Etl4 (Enhancer trap locus 4), Mus musculus

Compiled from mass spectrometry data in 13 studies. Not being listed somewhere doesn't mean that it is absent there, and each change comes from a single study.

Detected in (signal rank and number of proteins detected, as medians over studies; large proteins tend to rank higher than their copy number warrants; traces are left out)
- thalamus | rank 260 of 8800 (1 study)
- cortex | rank 1400 of 4200 (1 study)
- somites | rank 2000 of 7500 (1 study)
- anterior presomitic mesoderm | rank 2100 of 7500 (1 study)
- posterior presomitic mesoderm | rank 2100 of 7400 (1 study)
- lens fiber cells | rank 1200 of 2300 (1 study)
- quadriceps muscle | rank 1600 of 3100 (1 study)
- spinal cord | rank 1700 of 3300 (1 study)
- pluripotent stem cells | rank 2700 of 7000 (1 study)
- AML12 cells | rank 2200 of 4100 (1 study)
- lung | rank 6500 of 9700 (1 study)

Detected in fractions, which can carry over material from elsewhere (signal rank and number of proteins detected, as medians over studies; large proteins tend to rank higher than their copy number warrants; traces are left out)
- cerebral cortex, synaptoneurosomes | rank 330 of 8600 (1 study)
- pluripotent stem cells, chromatin | rank 900 of 5600 (1 study)
- cerebral cortex, synaptosomes | rank 1700 of 8100 (1 study)
- striatum, synaptosomes | rank 1800 of 7800 (1 study)
- hippocampus, synaptosomes | rank 2100 of 8100 (1 study)

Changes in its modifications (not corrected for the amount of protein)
- S1813 phosphorylation (E9QAU4): high KCl (56 mM, 5 min) vs low KCl (5.6 mM, 5 min) — cultured hippocampal neurons from mouse embryos (DIV21) — 1.7× higher (n=4)
- S1847 phosphorylation (E9QAU4): high KCl (56 mM, 5 min) vs low KCl (5.6 mM, 5 min) — cultured hippocampal neurons from mouse embryos (DIV21) — 1.8× lower (n=4)
- S1859 phosphorylation (E9QAU4): high KCl (56 mM, 5 min) vs low KCl (5.6 mM, 5 min) — cultured hippocampal neurons from mouse embryos (DIV21) — 1.7× lower (n=4)